**Carnitine O-acetyltransferase (CRAT), Homo sapiens (entries 1 to 253 of 761)**

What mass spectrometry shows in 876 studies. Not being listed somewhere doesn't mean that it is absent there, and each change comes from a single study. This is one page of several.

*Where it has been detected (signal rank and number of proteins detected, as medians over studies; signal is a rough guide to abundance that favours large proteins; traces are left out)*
prostate cancer organoids: rank 170 of 7100 (1 study)
soleus muscle: rank 170 of 4700 (2 studies, 140 to 200)
BT-474 cells: rank 300 of 5800 (4 studies, 5 to 850)
liver spheroids: rank 260 of 3700 (2 studies, 240 to 280)
skeletal muscle fibers: rank 220 of 2200 (7 studies, 150 to 270)
prostate tumor orthograft (Homo sapiens with Mus musculus): rank 260 of 3000 (1 study)
type 1 skeletal muscle fibers: rank 220 of 1900 (1 study)
testis: rank 390 of 5700 (1 study)
LGG275 astrocytoma cells: rank 380 of 5300 (1 study)
skeletal muscle: rank 240 of 2100 (17 studies, middle half 200 to 300)
left atrium: rank 400 of 5300 (1 study)
interventricular septum: rank 410 of 5400 (1 study)
right atrium: rank 410 of 5200 (2 studies, 400 to 430)
left ventricle myocardium: rank 300 of 2700 (2 studies, 280 to 320)
induced hepatocytes: rank 450 of 5900 (1 study)
heart left ventricle: rank 330 of 3100 (5 studies, 220 to 980)
left ventricle: rank 420 of 5000 (5 studies, 310 to 430)
occipital artery: rank 380 of 4200 (1 study)
type 2 skeletal muscle fibers: rank 260 of 1900 (1 study)
right ventricle myocardium: rank 320 of 2600 (1 study)
hepatocytes: rank 390 of 3500 (7 studies, 330 to 550)
muscle-tendon tissue: rank 380 of 3000 (1 study)
hepatocyte spheroids: rank 430 of 3200 (3 studies, 320 to 480)
liver: rank 530 of 4700 (21 studies, middle half 380 to 900)
kidney tubulointerstitium: rank 640 of 6800 (1 study)
primary hepatocytes: rank 560 of 4900 (3 studies, 500 to 720)
jejunal enterocytes: rank 630 of 6200 (1 study)
hair shaft: rank 170 of 440 (1 study)
kidney cortex: rank 560 of 4600 (2 studies, 530 to 590)
iPSC-derived cardiomyocytes: rank 640 of 6000 (7 studies, 220 to 2400)
left atrial appendage: rank 400 of 2200 (1 study)
pancreas: rank 510 of 3600 (6 studies, 400 to 2000)
sperm: rank 490 of 3300 (8 studies, middle half 420 to 590)
pericytes: rank 700 of 6500 (1 study)
heart: rank 510 of 3500 (4 studies, 360 to 560)
kidney tubules: rank 640 of 5000 (1 study)
C3A cells: rank 540 of 3400 (1 study)
exocrine pancreas: rank 710 of 5800 (2 studies, 630 to 800)
right atrial appendage: rank 620 of 3900 (1 study)
BT-549 cells: rank 840 of 7000 (3 studies, 660 to 2100)
premotor cortex: rank 650 of 3700 (1 study)
temporal artery: rank 710 of 4200 (1 study)
astrocytes (Homo sapiens with Human immunodeficiency virus 1 with Severe acute respiratory syndrome coronavirus 2): rank 820 of 5600 (1 study)
astrocytes (Homo sapiens with Severe acute respiratory syndrome coronavirus 2): rank 830 of 5600 (1 study)
myocardium: rank 610 of 2800 (1 study)
nasal mucosa: rank 720 of 4000 (1 study)
myospheres: rank 570 of 2500 (1 study)
pericytes (Homo sapiens with Severe acute respiratory syndrome coronavirus 2): rank 930 of 6500 (1 study)
NCI-H660 cells: rank 1100 of 9500 (1 study)
patient-derived tumoroids: rank 950 of 6600 (1 study)
valve interstitial cells: rank 1000 of 7600 (1 study)
retinal pigment epithelium: rank 980 of 7100 (1 study)
choroid plexus organoids: rank 930 of 6300 (1 study)
cerebral cortex: rank 870 of 5500 (5 studies, 610 to 1100)
pericytes (Homo sapiens with Human immunodeficiency virus 1 with Severe acute respiratory syndrome coronavirus 2): rank 990 of 6500 (1 study)
renal proximal tubular epithelial cells: rank 1100 of 7500 (1 study)
osteoblasts: rank 1100 of 7100 (1 study)
CA1 region of hippocampus: rank 920 of 5300 (1 study)
kidney: rank 710 of 3100 (8 studies, middle half 580 to 840)
renal proximal tubular epithelial cells (Homo sapiens with BK polyomavirus): rank 1100 of 7500 (1 study)
diffuse intrinsic pontine glioma cells: rank 660 of 2600 (1 study)
T47D cells: rank 790 of 3700 (6 studies, 240 to 1800)
3D bone model: rank 780 of 3300 (1 study)
liver microtissues: rank 490 of 1300 (1 study)
hippocampus: rank 870 of 4100 (4 studies, 500 to 1100)
iPSC-derived neuronal cells: rank 1200 of 7600 (1 study)
MIA PaCa-2 cells: rank 990 of 5200 (11 studies, middle half 870 to 1600)
perirhinal cortex: rank 960 of 4900 (1 study)
breast tumor: rank 880 of 4100 (7 studies, 360 to 1700)
RH36 cells: rank 900 of 4300 (1 study)
prostate: rank 950 of 4700 (2 studies, 930 to 970)
synovial membrane: rank 1200 of 7000 (1 study)
cultured adipocytes: rank 1100 of 6000 (1 study)
DKFZ-BT66 cells: rank 1100 of 5700 (1 study)
VCaP cells: rank 1100 of 6300 (2 studies)
jejunal mucosa: rank 1100 of 6400 (1 study)
MCF7 and T47D cells: rank 1200 of 7400 (1 study)
metastatic pancreatic ductal adenocarcinoma tumor: rank 1200 of 7000 (1 study)
adipocytes: rank 890 of 3700 (2 studies, 530 to 1300)
exocrine pancreas parenchyma: rank 730 of 2500 (1 study)
HepaRG cells: rank 700 of 2200 (3 studies, 640 to 720)
SaOS-2 cells: rank 1200 of 7000 (1 study)
entorhinal cortex: rank 1000 of 4800 (1 study)
iPSC-derived retinal pigment epithelium: rank 1300 of 7600 (1 study)
substantia nigra: rank 850 of 3200 (4 studies, 570 to 1100)
sensorimotor cortex: rank 850 of 3200 (1 study)
KM12 cells: rank 1100 of 5500 (2 studies, 950 to 1300)
HFFF-TERT fibroblasts (Homo sapiens with Human betaherpesvirus 5): rank 1300 of 7000 (2 studies, 1200 to 1300)
pancreatic neuroendocrine neoplasm: rank 1300 of 7000 (1 study)
glioblastoma stem cells: rank 830 of 2900 (2 studies, 480 to 1200)
hippocampal graft (Homo sapiens with Mus musculus): rank 1300 of 7600 (1 study)
dorsolateral prefrontal cortex: rank 830 of 2800 (1 study)
temporal cortex: rank 1100 of 4800 (2 studies)
iPSC-derived astrocytes (Homo sapiens with JC polyomavirus): rank 1400 of 7600 (1 study)
iPSC-derived neural cells: rank 1400 of 8300 (1 study)
fibroblasts (Homo sapiens with Human betaherpesvirus 5): rank 1300 of 6900 (1 study)
cortical organoids: rank 1100 of 4900 (4 studies, 610 to 1300)
cerebellum: rank 970 of 3700 (5 studies, 600 to 2500)
middle temporal gyrus: rank 920 of 3200 (1 study)
proximal tubular epithelial cells: rank 1300 of 6400 (1 study)
brain: rank 1100 of 4700 (5 studies, 410 to 1400)
prefrontal cortex: rank 680 of 1600 (3 studies, 560 to 770)
glioma stem cells: rank 1400 of 7000 (3 studies, 550 to 1800)
blood platelets: rank 1000 of 3700 (2 studies, 660 to 1400)
U251 cells: rank 1200 of 5400 (3 studies, 1200 to 1500)
bone marrow plasma cells: rank 1200 of 4900 (2 studies, 710 to 1700)
2-cell embryo: rank 1300 of 6100 (1 study)
D283 Med cells: rank 1700 of 9600 (1 study)
placental villi: rank 970 of 3200 (1 study)
glioblastoma primary cells: rank 960 of 3200 (1 study)
brainstem: rank 1100 of 4000 (1 study)
brown adipocytes: rank 950 of 3100 (1 study)
high-grade glioma: rank 1200 of 4600 (1 study)
cardiac organoids: rank 1300 of 5200 (2 studies, 960 to 1600)
synovial fibroblasts: rank 1400 of 6000 (1 study)
Purkinje cells: rank 1000 of 3400 (1 study)
midbrain organoids: rank 1400 of 6300 (1 study)
melanoma: rank 1400 of 6100 (2 studies, 1200 to 1500)
olfactory bulb: rank 1000 of 3000 (2 studies, 950 to 1000)
adrenal gland: rank 1400 of 6300 (3 studies, 810 to 1900)
dentate gyrus: rank 1300 of 4900 (1 study)
tumor pericytes: rank 1400 of 5600 (1 study)
hepatocyte-like cells: rank 1000 of 3300 (1 study)
pancreatic stroma: rank 820 of 2000 (1 study)
colorectal cancer organoids: rank 1400 of 6200 (3 studies, 1000 to 1800)
ileal surface epithelium: rank 600 of 1100 (1 study)
Huh7 cells (Homo sapiens with MERS coronavirus): rank 1500 of 6900 (1 study)
breast: rank 1400 of 5900 (3 studies, 1300 to 2300)
HT-29 cells: rank 1800 of 9100 (3 studies, 1600 to 1800)
subcutaneous adipose tissue: rank 1200 of 3900 (3 studies, 970 to 2300)
frontal cortex: rank 1100 of 3700 (5 studies, 570 to 2100)
RKO cells: rank 1400 of 5900 (7 studies, 790 to 3100)
skeletal muscle myotubes: rank 1100 of 3400 (2 studies, 830 to 1400)
neurons: rank 1400 of 5800 (1 study)
KM12C cells: rank 1600 of 6800 (1 study)
iPSC-derived dopaminergic neurons: rank 1800 of 8800 (1 study)
iPSC-derived astrocytes: rank 1600 of 6800 (4 studies, 460 to 2000)
pancreatic tumor: rank 1700 of 8200 (2 studies, 1500 to 2000)
22Rv1 cells: rank 1400 of 5600 (6 studies, 640 to 3800)
Huh7 cells (Homo sapiens with SARS coronavirus): rank 1600 of 6500 (1 study)
double-positive cells: rank 1500 of 5800 (1 study)
stem cell-derived cardiomyocyte aggregates: rank 1200 of 4000 (1 study)
cerebellar cortex: rank 750 of 1500 (1 study)
bone marrow stromal stem cells: rank 1200 of 3700 (1 study)
placental villi (Homo sapiens with Zika virus): rank 1100 of 3200 (1 study)
MDA-MB-415 cells: rank 1300 of 4000 (1 study)
pancreatic cancer cells: rank 1600 of 6300 (3 studies, 1000 to 2100)
A-498 cells: rank 1500 of 5300 (2 studies, 820 to 2100)
UPMM2 cells: rank 1100 of 3000 (1 study)
iPSC-derived cardioids: rank 1400 of 4600 (1 study)
ileum: rank 1200 of 3500 (1 study)
fibroblasts (Homo sapiens with Murine respirovirus): rank 1700 of 7300 (1 study)
NUGC-4 cells: rank 970 of 2300 (1 study)
intestinal organoid monolayers (Homo sapiens with microbial community): rank 1600 of 6300 (1 study)
induced neurons: rank 1700 of 6700 (4 studies, 990 to 1800)
adrenal medulla: rank 1000 of 2400 (1 study)
A549 cells (Homo sapiens with Influenza A virus): rank 1900 of 8600 (3 studies, 1800 to 2000)
dermal microvascular endothelial cells: rank 1700 of 6700 (2 studies, 1400 to 2000)
amygdala: rank 850 of 1700 (1 study)
WI-38 cells: rank 1000 of 2500 (1 study)
MRC-5 cells: rank 1600 of 5900 (1 study)
GAMG cells: rank 1700 of 7000 (2 studies, 1400 to 2100)
gingival fibroblasts (Homo sapiens with Human alphaherpesvirus 1): rank 1500 of 5200 (1 study)
iPSC-derived microglia: rank 1700 of 6700 (2 studies, 1300 to 2100)
glioblastoma tumor: rank 1200 of 3100 (1 study)
HepG2 cells: rank 1600 of 6000 (20 studies, middle half 1300 to 2100)
HFFF-TERT fibroblasts (Homo sapiens with human cytomegalovirus): rank 1600 of 5800 (1 study)
motor cortex: rank 1200 of 3000 (1 study)
white matter: rank 1200 of 3100 (4 studies, 620 to 1500)
Capan-2 cells: rank 1500 of 4900 (1 study)
MRC-5 cells (Homo sapiens with Simian adenovirus Y25 with Severe acute respiratory syndrome coronavirus 2): rank 1600 of 5900 (1 study)
BT12 cells: rank 1000 of 2400 (1 study)
MDA-MB-468 cells: rank 2000 of 8800 (2 studies, 1700 to 2300)
LS180 cells: rank 2200 of 11000 (1 study)
Ishikawa cells: rank 1800 of 6800 (1 study)
A549 cells (Homo sapiens with Simian adenovirus Y25 with Severe acute respiratory syndrome coronavirus 2): rank 1700 of 6400 (1 study)
medulloblastoma tumor: rank 2000 of 8300 (1 study)
U-87 MG cells: rank 1600 of 5200 (4 studies, 220 to 1800)
bone marrow mesenchymal stromal cells: rank 1500 of 4800 (2 studies, 1400 to 1700)
adipose tissue mast cells: rank 1200 of 3000 (1 study)
mammary xenograft tumor (Homo sapiens with Mus musculus): rank 2000 of 8100 (1 study)
terminal ileum: rank 870 of 1500 (1 study)
low-grade serous ovarian cancer cells: rank 1300 of 3400 (1 study)
pancreatic islets: rank 1500 of 4700 (3 studies, 490 to 1900)
SNU-423 cells: rank 1800 of 6600 (1 study)
differentiated neural progenitor cells: rank 1700 of 5900 (1 study)
patient-derived glioblastoma cells: rank 1400 of 4100 (1 study)
articular chondrocytes: rank 1900 of 7200 (1 study)
AsPC-1 cells: rank 1400 of 4000 (3 studies, 1300 to 1600)
HCCLM3 cells: rank 1700 of 5800 (1 study)
KM12SM cells: rank 1900 of 6700 (1 study)
HCC1937 cells: rank 1400 of 4100 (1 study)
enteroids: rank 1800 of 6300 (1 study)
skin mast cells: rank 1200 of 2900 (1 study)
Huh1 cells: rank 1800 of 5900 (2 studies, 1400 to 2100)
germinal vesicle oocytes: rank 1800 of 6000 (1 study)
cancer-associated fibroblasts: rank 1900 of 6700 (2 studies, 1800 to 2000)
differentiated neurons: rank 1300 of 3200 (1 study)
N/TERT-1 keratinocytes: rank 1900 of 6900 (1 study)
medulla oblongata: rank 1300 of 2900 (1 study)
UPMM3 cells: rank 1300 of 3200 (1 study)
endothelial colony forming cells: rank 2200 of 8300 (1 study)
DAOY cells: rank 2000 of 7000 (1 study)
T24 cells: rank 1800 of 5700 (3 studies, 1200 to 2900)
endometrium: rank 1500 of 4000 (1 study)
platelets: rank 1400 of 3500 (5 studies, 1400 to 1500)
mammary epithelial and breast cancer cell lines: rank 1600 of 4300 (1 study)
C-28/I2 cells: rank 1500 of 3800 (1 study)
thoracic aorta: rank 2000 of 6800 (1 study)
iPSC-derived cortical neurons: rank 1800 of 5500 (2 studies, 620 to 3000)
hepatic stellate cells: rank 2000 of 6400 (1 study)
hepatic progenitor cells: rank 1400 of 3400 (1 study)
CD34+ hematopoietic stem/progenitor cells: rank 2100 of 7000 (1 study)
A549-ACE2 cells (Homo sapiens with Severe acute respiratory syndrome coronavirus 2): rank 1900 of 6000 (2 studies, 1000 to 2800)
astrocytes: rank 1700 of 4800 (2 studies, 800 to 2600)
Hs 766T cells: rank 1300 of 2700 (1 study)
HCT-15 cells: rank 1800 of 5400 (1 study)
dermal fibroblasts: rank 1900 of 5700 (9 studies, middle half 1700 to 2500)
A549 cells (Homo sapiens with Human adenovirus C serotype 5): rank 1900 of 5600 (1 study)
cerebral organoids: rank 1900 of 6100 (7 studies, 560 to 2600)
HFF-1 cells (Homo sapiens with Human betaherpesvirus 5): rank 1800 of 5100 (1 study)
iPSC-derived neurons: rank 2100 of 6900 (5 studies, 1200 to 3700)
esophagus: rank 1900 of 5800 (3 studies, 1200 to 3500)
SK-OV-3 cells: rank 1600 of 3900 (2 studies, 1300 to 1800)
HSMM-C3 cells: rank 1600 of 4100 (1 study)
iPSC-derived cardiac cells: rank 2100 of 6800 (1 study)
AC16 cells (Homo sapiens with Severe acute respiratory syndrome coronavirus 2): rank 1700 of 4400 (1 study)
tumor: rank 2000 of 6200 (1 study)
PSN1 cells: rank 2400 of 8900 (1 study)
fibroblasts (Homo sapiens with human cytomegalovirus): rank 2100 of 6600 (1 study)
HMC3 cells: rank 2300 of 8100 (2 studies, 1800 to 2800)
iPSC-derived macrophages: rank 1900 of 5300 (3 studies, 1400 to 2300)
iPSC-derived midbrain dopaminergic neurons: rank 2100 of 6800 (2 studies, 1800 to 2500)
metastatic tumor: rank 1200 of 2100 (1 study)
BT40 cells: rank 1800 of 4600 (1 study)
craniopharyngioma: rank 1600 of 3600 (1 study)
meibomian gland carcinoma cells: rank 1600 of 3800 (1 study)
blood outgrowth endothelial cells: rank 2400 of 8300 (1 study)
cardiac endothelial cells: rank 2400 of 8400 (1 study)
kidney endothelial cells: rank 2400 of 8500 (1 study)
kidney organoids: rank 1700 of 4200 (1 study)
HFFF-TERT fibroblasts (Homo sapiens with Vaccinia virus): rank 2200 of 6900 (2 studies, 2100 to 2300)
lung endothelial cells: rank 2400 of 8500 (1 study)
Caco-2 cells: rank 1900 of 5200 (5 studies, 1000 to 3500)
granulosa cells: rank 1800 of 4600 (3 studies, 1600 to 3800)
HEK293T cells (Homo sapiens with Severe acute respiratory syndrome coronavirus 2): rank 1900 of 5200 (1 study)
Caco-2 cells (Homo sapiens with Severe acute respiratory syndrome coronavirus 2): rank 1900 of 5200 (3 studies, 1300 to 3500)
visceral adipose tissue: rank 1300 of 2400 (2 studies, 1000 to 1600)
cultured cancer cells: rank 2400 of 8300 (1 study)
peripheral blood mononuclear cells: rank 2100 of 6100 (4 studies, 1700 to 2900)
HepAD38 cells: rank 1800 of 4400 (1 study)
HFFF-TERT fibroblasts: rank 2200 of 6900 (2 studies, 2100 to 2300)
mesangial cells: rank 2200 of 6800 (1 study)